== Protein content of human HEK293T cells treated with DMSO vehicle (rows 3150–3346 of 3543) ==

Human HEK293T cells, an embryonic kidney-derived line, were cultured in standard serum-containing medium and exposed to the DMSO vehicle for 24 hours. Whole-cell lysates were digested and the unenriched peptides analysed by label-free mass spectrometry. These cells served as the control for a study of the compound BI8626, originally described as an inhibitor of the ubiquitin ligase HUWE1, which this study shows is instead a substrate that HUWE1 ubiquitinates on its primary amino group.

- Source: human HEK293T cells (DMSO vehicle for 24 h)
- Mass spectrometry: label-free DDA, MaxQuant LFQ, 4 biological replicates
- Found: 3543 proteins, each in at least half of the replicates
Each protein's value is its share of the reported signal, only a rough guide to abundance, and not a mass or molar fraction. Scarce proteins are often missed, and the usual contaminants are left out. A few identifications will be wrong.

Echinoderm microtubule-associated protein-like 2 (EML2) [O95834]: 7.4 ppm; Protein kinase C and casein kinase substrate in neurons protein 3 (PACSIN3) [Q9UKS6]: 7.4 ppm, seen in 2 of 4; 2-amino-3-ketobutyrate coenzyme A ligase, mitochondrial (GCAT) [O75600]: 7.4 ppm; Transcription initiation factor TFIID subunit 12 (TAF12) [Q16514]: 7.4 ppm; Glucocorticoid receptor (NR3C1) [P04150]: 7.4 ppm, seen in 3 of 4; Cdc42 effector protein 1 (CDC42EP1) [Q00587]: 7.3 ppm; Deoxyribose-phosphate aldolase (DERA) [Q9Y315]: 7.3 ppm, seen in 3 of 4; Cytosolic 5'-nucleotidase 3A (NT5C3A) [Q9H0P0]: 7.3 ppm, seen in 3 of 4.
Zinc finger protein 330 (ZNF330) [Q9Y3S2]: 7.3 ppm, seen in 3 of 4; Protein TMED8 (TMED8) [Q6PL24]: 7.3 ppm, seen in 3 of 4; RNA binding motif protein, X-linked-like-1 (RBMXL1) [Q96E39]: 7.3 ppm, seen in 3 of 4; Lysosomal acid glucosylceramidase (GBA1) [P04062]: 7.3 ppm; Serine racemase (SRR) [Q9GZT4]: 7.3 ppm; Protein CASC3 (CASC3) [O15234]: 7.2 ppm, seen in 3 of 4; 60S ribosomal export protein NMD3 (NMD3) [Q96D46]: 7.2 ppm, seen in 3 of 4; Occludin (OCLN) [Q16625]: 7.2 ppm, seen in 3 of 4.
HAUS augmin-like complex subunit 1 (HAUS1) [Q96CS2]: 7.2 ppm, seen in 2 of 4; Ubiquitin conjugation factor E4 A (UBE4A) [Q14139]: 7.2 ppm; CD99 antigen-like protein 2 (CD99L2) [Q8TCZ2]: 7.2 ppm, seen in 2 of 4; Multifunctional procollagen lysine hydroxylase and glycosyltransferase LH3 (PLOD3) [O60568]: 7.1 ppm, seen in 3 of 4; N-alpha-acetyltransferase 40 (NAA40) [Q86UY6]: 7.1 ppm; Protein archease (ZBTB8OS) [Q8IWT0]: 7.1 ppm, seen in 2 of 4; Protein phosphatase 1A (PPM1A) [P35813]: 7.1 ppm, seen in 3 of 4; Synaptobrevin homolog YKT6 (YKT6) [O15498]: 7.1 ppm, seen in 3 of 4.
Coiled-coil and C2 domain-containing protein 1B (CC2D1B) [Q5T0F9]: 7 ppm; Homeobox protein Hox-A10 (HOXA10) [P31260]: 7 ppm, seen in 2 of 4; COMM domain-containing protein 10 (COMMD10) [Q9Y6G5]: 7 ppm; Tyrosine-protein phosphatase non-receptor type 13 (PTPN13) [Q12923]: 7 ppm; NADH dehydrogenase [ubiquinone] 1 alpha subcomplex subunit 3 (NDUFA3) [O95167]: 7 ppm, seen in 2 of 4; Peroxisomal leader peptide-processing protease (TYSND1) [Q2T9J0]: 7 ppm; UPF0489 protein C5orf22 (C5orf22) [Q49AR2]: 7 ppm, seen in 3 of 4; Histone acetyltransferase p300 (EP300) [Q09472]: 7 ppm, seen in 3 of 4.
Ubiquitin-conjugating enzyme E2 E1 (UBE2E1) [P51965]: 7 ppm, seen in 2 of 4; Fatty acyl-CoA reductase 1 (FAR1) [Q8WVX9]: 7 ppm; DNA-directed RNA polymerase III subunit RPC9 (CRCP) [O75575]: 6.9 ppm, seen in 3 of 4; Chromodomain-helicase-DNA-binding protein 8 (CHD8) [Q9HCK8]: 6.9 ppm, seen in 3 of 4; Metastasis-associated protein MTA3 (MTA3) [Q9BTC8]: 6.9 ppm; Guanine nucleotide-binding protein subunit beta-like protein 1 (GNB1L) [Q9BYB4]: 6.8 ppm; Protein SSXT (SS18) [Q15532]: 6.8 ppm, seen in 3 of 4; Nonsense-mediated mRNA decay factor SMG9 (SMG9) [Q9H0W8]: 6.8 ppm.
Hepatoma-derived growth factor-related protein 3 (HDGFL3) [Q9Y3E1]: 6.8 ppm, seen in 2 of 4; CDK5 regulatory subunit-associated protein 3 (CDK5RAP3) [Q96JB5]: 6.8 ppm, seen in 3 of 4; Iron-sulfur cluster assembly enzyme ISCU (ISCU) [Q9H1K1]: 6.8 ppm, seen in 3 of 4; Mediator of RNA polymerase II transcription subunit 17 (MED17) [Q9NVC6]: 6.8 ppm, seen in 3 of 4; Protein NDRG2 (NDRG2) [Q9UN36]: 6.7 ppm; Ribosome-releasing factor 2, mitochondrial (GFM2) [Q969S9]: 6.7 ppm; Protein tyrosine phosphatase type IVA 2 (PTP4A2/PTP4A1) [Q12974]: 6.7 ppm, seen in 2 of 4; Rho-related GTP-binding protein RhoC (RHOC) [P08134]: 6.7 ppm, seen in 2 of 4.
Persulfide dioxygenase ETHE1, mitochondrial (ETHE1) [O95571]: 6.7 ppm; Galectin-related protein (LGALSL) [Q3ZCW2]: 6.7 ppm; Ubiquinol-cytochrome c reductase complex assembly factor 2 (UQCC2) [Q9BRT2]: 6.6 ppm, seen in 3 of 4; DNA-directed RNA polymerase III subunit RPC10 (POLR3K) [Q9Y2Y1]: 6.6 ppm, seen in 3 of 4; S1 RNA-binding domain-containing protein 1 (SRBD1) [Q8N5C6]: 6.6 ppm; Proto-oncogene tyrosine-protein kinase Src (SRC) [P12931]: 6.5 ppm; Sorting nexin-17 (SNX17) [Q15036]: 6.5 ppm, seen in 3 of 4; STING ER exit protein (STEEP1) [Q9H5V9]: 6.5 ppm, seen in 2 of 4.
NFATC2-interacting protein (NFATC2IP) [Q8NCF5]: 6.5 ppm; Legumain (LGMN) [Q99538]: 6.5 ppm, seen in 2 of 4; Armadillo repeat-containing X-linked protein 3 (ARMCX3) [Q9UH62]: 6.5 ppm, seen in 3 of 4; tRNA (guanine-N(7)-)-methyltransferase (METTL1) [Q9UBP6]: 6.4 ppm, seen in 2 of 4; Serine/threonine-protein kinase 10 (STK10) [O94804]: 6.4 ppm; Sedoheptulokinase (SHPK) [Q9UHJ6]: 6.4 ppm; Dolichyl-diphosphooligosaccharide--protein glycosyltransferase subunit STT3B (STT3B) [Q8TCJ2]: 6.3 ppm, seen in 3 of 4; Uncharacterized protein FLJ45252 (Q6ZSR9): 6.3 ppm.
Ras-related protein R-Ras2 (RRAS2) [P62070]: 6.3 ppm, seen in 3 of 4; LEM domain-containing protein 2 (LEMD2) [Q8NC56]: 6.3 ppm, seen in 3 of 4; tRNA-splicing endonuclease subunit Sen34 (TSEN34) [Q9BSV6]: 6.3 ppm; PAX3- and PAX7-binding protein 1 (PAXBP1) [Q9Y5B6]: 6.3 ppm, seen in 2 of 4; Xaa-Pro dipeptidase (PEPD) [P12955]: 6.3 ppm; Glutamine and serine-rich protein 1 (QSER1) [Q2KHR3]: 6.3 ppm; BAG family molecular chaperone regulator 4 (BAG4) [O95429]: 6.3 ppm, seen in 3 of 4; Serine/threonine-protein kinase VRK2 (VRK2) [Q86Y07]: 6.3 ppm.
Nonsense-mediated mRNA decay factor SMG7 (SMG7) [Q92540]: 6.2 ppm; G-protein coupled receptor-associated sorting protein 2 (GPRASP2) [Q96D09]: 6.2 ppm, seen in 3 of 4; MICOS complex subunit MIC26 (APOO) [Q9BUR5]: 6.2 ppm, seen in 2 of 4; Ubiquitin conjugation factor E4 B (UBE4B) [O95155]: 6.2 ppm; Small ribosomal subunit protein uS15m (MRPS15) [P82914]: 6.1 ppm, seen in 2 of 4; Inositol hexakisphosphate kinase 1 (IP6K1) [Q92551]: 6.1 ppm, seen in 3 of 4; Signal peptidase complex catalytic subunit SEC11A (SEC11A) [P67812]: 6.1 ppm, seen in 3 of 4; Ras-related protein Rab-23 (RAB23) [Q9ULC3]: 6.1 ppm, seen in 2 of 4.
Lysosomal acid lipase/cholesteryl ester hydrolase (LIPA) [P38571]: 6.1 ppm, seen in 3 of 4; V-type proton ATPase subunit S1 (ATP6AP1) [Q15904]: 6.1 ppm, seen in 2 of 4; Transducin-like enhancer protein 4 (TLE4) [Q04727]: 6 ppm, seen in 3 of 4; Delta(24)-sterol reductase (DHCR24) [Q15392]: 6 ppm, seen in 2 of 4; Ubiquitin carboxyl-terminal hydrolase 48 (USP48) [Q86UV5]: 6 ppm; Retinoblastoma-associated protein (RB1) [P06400]: 6 ppm, seen in 3 of 4; Splicing factor Cactin (CACTIN) [Q8WUQ7]: 6 ppm; Spindle and kinetochore-associated protein 3 (SKA3) [Q8IX90]: 6 ppm, seen in 3 of 4.
Exosome complex component RRP42 (EXOSC7) [Q15024]: 6 ppm, seen in 2 of 4; EKC/KEOPS complex subunit GON7 (GON7) [Q9BXV9]: 6 ppm, seen in 3 of 4; Prolyl 4-hydroxylase subunit alpha-2 (P4HA2) [O15460]: 6 ppm; Glypican-4 (GPC4) [O75487]: 5.9 ppm, seen in 3 of 4; Lysosomal Pro-X carboxypeptidase (PRCP) [P42785]: 5.9 ppm, seen in 2 of 4; Myocardin-related transcription factor B (MRTFB) [Q9ULH7]: 5.9 ppm; RNA binding protein fox-1 homolog 2 (RBFOX2) [O43251]: 5.9 ppm, seen in 3 of 4; Polypeptide N-acetylgalactosaminyltransferase 2 (GALNT2/GALNT4) [Q10471]: 5.8 ppm, seen in 3 of 4.
F-box only protein 22 (FBXO22) [Q8NEZ5]: 5.8 ppm, seen in 3 of 4; Nucleosome-remodeling factor subunit BPTF (BPTF) [Q12830]: 5.8 ppm; Endoplasmic reticulum transmembrane helix translocase (ATP13A1) [Q9HD20]: 5.8 ppm; Large ribosomal subunit protein bL35m (MRPL35) [Q9NZE8]: 5.8 ppm, seen in 3 of 4; Protein RUFY3 (RUFY3) [Q7L099]: 5.8 ppm; E3 ubiquitin-protein ligase RNF114 (RNF114) [Q9Y508]: 5.7 ppm, seen in 2 of 4; Signal transducing adapter molecule 2 (STAM2) [O75886]: 5.7 ppm; tRNA (guanine-N(7)-)-methyltransferase non-catalytic subunit WDR4 (WDR4) [P57081]: 5.7 ppm, seen in 3 of 4.
Ankycorbin (RAI14) [Q9P0K7]: 5.7 ppm; TSC22 domain family protein 4 (TSC22D4) [Q9Y3Q8]: 5.7 ppm; RAB7A-interacting MON1-CCZ1 complex subunit 1 (RIMOC1) [A6NDU8]: 5.7 ppm, seen in 3 of 4; Intraflagellar transport protein 81 homolog (IFT81) [Q8WYA0]: 5.7 ppm, seen in 3 of 4; von Hippel-Lindau disease tumor suppressor (VHL) [P40337]: 5.7 ppm, seen in 2 of 4; Selenide, water dikinase 2 (SEPHS2) [Q99611]: 5.7 ppm, seen in 3 of 4; DNA-binding protein REPIN1 (REPIN1) [Q9BWE0]: 5.6 ppm, seen in 3 of 4; Iron-sulfur cluster assembly 2 homolog, mitochondrial (ISCA2) [Q86U28]: 5.6 ppm.
Rab GTPase-binding effector protein 2 (RABEP2) [Q9H5N1]: 5.6 ppm, seen in 3 of 4; Translation initiation factor IF-3, mitochondrial (MTIF3) [Q9H2K0]: 5.6 ppm, seen in 3 of 4; Charged multivesicular body protein 6 (CHMP6) [Q96FZ7]: 5.6 ppm; Threonine synthase-like 1 (THNSL1) [Q8IYQ7]: 5.6 ppm, seen in 3 of 4; Deoxycytidine kinase (DCK) [P27707]: 5.5 ppm, seen in 3 of 4; Serine/threonine-protein kinase MRCK beta (CDC42BPB) [Q9Y5S2]: 5.5 ppm, seen in 3 of 4; Vacuolar protein sorting-associated protein 37B (VPS37B) [Q9H9H4]: 5.5 ppm, seen in 3 of 4; Selenocysteine insertion sequence-binding protein 2 (SECISBP2) [Q96T21]: 5.5 ppm, seen in 2 of 4.
Nuclear distribution protein nudE homolog 1 (NDE1) [Q9NXR1]: 5.5 ppm, seen in 3 of 4; Lysocardiolipin acyltransferase 1 (LCLAT1) [Q6UWP7]: 5.5 ppm, seen in 3 of 4; Thymosin beta-4 (TMSB4X) [P62328]: 5.5 ppm, seen in 2 of 4; Extended synaptotagmin-2 (ESYT2) [A0FGR8]: 5.5 ppm, seen in 2 of 4; Mitochondrial mRNA pseudouridine synthase RPUSD3 (RPUSD3) [Q6P087]: 5.4 ppm; Probable bifunctional dTTP/UTP pyrophosphatase/methyltransferase protein (ASMTL) [O95671]: 5.4 ppm, seen in 2 of 4; Prostaglandin reductase 3 (PTGR3) [Q8N4Q0]: 5.4 ppm; Upstream stimulatory factor 2 (USF2) [Q15853]: 5.4 ppm.
Kinetochore-associated protein DSN1 homolog (DSN1) [Q9H410]: 5.4 ppm, seen in 2 of 4; Serum paraoxonase/arylesterase 2 (PON2) [Q15165]: 5.4 ppm; Zinc finger protein 428 (ZNF428) [Q96B54]: 5.4 ppm, seen in 3 of 4; Mediator of RNA polymerase II transcription subunit 23 (MED23) [Q9ULK4]: 5.3 ppm, seen in 3 of 4; Serine/threonine-protein kinase greatwall (MASTL) [Q96GX5]: 5.3 ppm; Guided entry of tail-anchored proteins factor CAMLG (CAMLG) [P49069]: 5.3 ppm, seen in 2 of 4; LIM and senescent cell antigen-like-containing domain protein 1 (LIMS1) [P48059]: 5.3 ppm, seen in 2 of 4; Procathepsin L (CTSL) [P07711]: 5.3 ppm, seen in 2 of 4.
Pre-mRNA-splicing factor SYF2 (SYF2) [O95926]: 5.3 ppm, seen in 2 of 4; Guanine nucleotide-binding protein subunit alpha-13 (GNA13) [Q14344]: 5.2 ppm; Golgi-associated plant pathogenesis-related protein 1 (GLIPR2) [Q9H4G4]: 5.2 ppm, seen in 3 of 4; MRG/MORF4L-binding protein (MRGBP) [Q9NV56]: 5.2 ppm; Proton-transporting V-type ATPase complex assembly regulator TMEM9 (TMEM9) [Q9P0T7]: 5.1 ppm, seen in 3 of 4; BRCA1-associated protein (BRAP) [Q7Z569]: 5.1 ppm, seen in 2 of 4; Heparan sulfate 2-O-sulfotransferase 1 (HS2ST1) [Q7LGA3]: 5.1 ppm, seen in 3 of 4; Chromosome transmission fidelity protein 18 homolog (CHTF18) [Q8WVB6]: 5.1 ppm, seen in 3 of 4.
Phosphorylase b kinase gamma catalytic chain, liver/testis isoform (PHKG2) [P15735]: 5.1 ppm; Transmembrane 9 superfamily member 3 (TM9SF3) [Q9HD45]: 5.1 ppm, seen in 2 of 4; Propionyl-CoA carboxylase beta chain, mitochondrial (PCCB) [P05166]: 5.1 ppm; Conserved oligomeric Golgi complex subunit 3 (COG3) [Q96JB2]: 5.1 ppm; Exocyst complex component 2 (EXOC2) [Q96KP1]: 5.1 ppm; Protein O-mannosyl-transferase TMTC3 (TMTC3) [Q6ZXV5]: 5.1 ppm; Phosducin-like protein (PDCL) [Q13371]: 5.1 ppm; Transportin-2 (TNPO2) [O14787]: 5.1 ppm, seen in 3 of 4.
Nucleotide triphosphate diphosphatase NUDT15 (NUDT15) [Q9NV35]: 5 ppm, seen in 3 of 4; M-phase phosphoprotein 8 (MPHOSPH8) [Q99549]: 5 ppm, seen in 3 of 4; Peptidyl-prolyl cis-trans isomerase C (PPIC) [P45877]: 5 ppm, seen in 3 of 4; NADH dehydrogenase [ubiquinone] 1 beta subcomplex subunit 6 (NDUFB6/FBXO33) [O95139]: 5 ppm, seen in 3 of 4; FAD synthase (FLAD1) [Q8NFF5]: 5 ppm; tRNA-dihydrouridine(47) synthase [NAD(P)(+)]-like (DUS3L) [Q96G46]: 4.9 ppm, seen in 3 of 4; Mitogen-activated protein kinase 8 (MAPK8) [P45983]: 4.9 ppm; Probable U3 small nucleolar RNA-associated protein 11 (UTP11) [Q9Y3A2]: 4.9 ppm, seen in 3 of 4.
Mediator of RNA polymerase II transcription subunit 12 (MED12) [Q93074]: 4.9 ppm, seen in 3 of 4; Regulator of microtubule dynamics protein 3 (RMDN3) [Q96TC7]: 4.9 ppm; RUN and FYVE domain-containing protein 1 (RUFY1) [Q96T51]: 4.9 ppm, seen in 2 of 4; 2-oxoisovalerate dehydrogenase subunit beta, mitochondrial (BCKDHB) [P21953]: 4.9 ppm, seen in 3 of 4; Heat shock 70 kDa protein 12A (HSPA12A) [O43301]: 4.9 ppm, seen in 2 of 4; DDB1- and CUL4-associated factor 16 (DCAF16) [Q9NXF7]: 4.8 ppm, seen in 3 of 4; Phosphatidylinositol 4-phosphate 5-kinase type-1 alpha (PIP5K1A) [Q99755]: 4.8 ppm, seen in 2 of 4; Histone RNA hairpin-binding protein (SLBP) [Q14493]: 4.8 ppm, seen in 2 of 4.
AF4/FMR2 family member 4 (AFF4) [Q9UHB7]: 4.8 ppm, seen in 2 of 4; Serine/threonine-protein kinase mTOR (MTOR) [P42345]: 4.8 ppm, seen in 3 of 4; Rab5 GDP/GTP exchange factor (RABGEF1) [Q9UJ41]: 4.8 ppm; Protein XRP2 (RP2) [O75695]: 4.8 ppm, seen in 3 of 4; (3R)-3-hydroxyacyl-CoA dehydrogenase (HSD17B8) [Q92506]: 4.7 ppm, seen in 2 of 4; Peroxiredoxin-like 2A (PRXL2A) [Q9BRX8]: 4.7 ppm, seen in 3 of 4; Negative elongation factor C/D (NELFCD) [Q8IXH7]: 4.7 ppm; DnaJ homolog subfamily C member 13 (DNAJC13) [O75165]: 4.7 ppm.
Interferon-related developmental regulator 1 (IFRD1) [O00458]: 4.7 ppm, seen in 2 of 4; Histone-lysine N-methyltransferase 2A (KMT2A) [Q03164]: 4.7 ppm, seen in 3 of 4; Telomerase Cajal body protein 1 (WRAP53) [Q9BUR4]: 4.7 ppm, seen in 3 of 4; Small ribosomal subunit protein mS37 (CHCHD1) [Q96BP2]: 4.7 ppm, seen in 2 of 4; 5'-AMP-activated protein kinase catalytic subunit alpha-1 (PRKAA1) [Q13131]: 4.6 ppm, seen in 2 of 4; Vacuolar protein-sorting-associated protein 36 (VPS36) [Q86VN1]: 4.6 ppm; Nuclear receptor coactivator 7 (NCOA7) [Q8NI08]: 4.6 ppm, seen in 3 of 4; Protein disulfide-isomerase TMX3 (TMX3) [Q96JJ7]: 4.6 ppm, seen in 2 of 4.
Poly(A) RNA polymerase, mitochondrial (MTPAP) [Q9NVV4]: 4.5 ppm, seen in 2 of 4; Haloacid dehalogenase-like hydrolase domain-containing protein 2 (HDHD2) [Q9H0R4]: 4.5 ppm; SRSF protein kinase 2 (SRPK2) [P78362]: 4.5 ppm, seen in 2 of 4; Serine/arginine-rich splicing factor 8 (SRSF8) [Q9BRL6]: 4.5 ppm, seen in 2 of 4; Coiled-coil domain-containing protein 32 (CCDC32) [Q9BV29]: 4.5 ppm; Beta-adrenergic receptor kinase 1 (GRK2) [P25098]: 4.5 ppm, seen in 3 of 4; Probable inactive tRNA-specific adenosine deaminase-like protein 3 (ADAT3) [Q96EY9]: 4.5 ppm, seen in 3 of 4; DNA-directed RNA polymerase II subunit RPB11-a (POLR2J/POLR2J3) [P52435]: 4.5 ppm, seen in 3 of 4.
Actin-binding protein WASF2 (WASF2) [Q9Y6W5]: 4.5 ppm; 3'-5' exoribonuclease 1 (ERI1) [Q8IV48]: 4.5 ppm, seen in 2 of 4; Vacuolar protein sorting-associated protein 26C (VPS26C) [O14972]: 4.5 ppm, seen in 3 of 4; Cell division cycle protein 23 homolog (CDC23) [Q9UJX2]: 4.5 ppm, seen in 3 of 4; AP-2 complex subunit sigma (AP2S1) [P53680]: 4.4 ppm, seen in 3 of 4.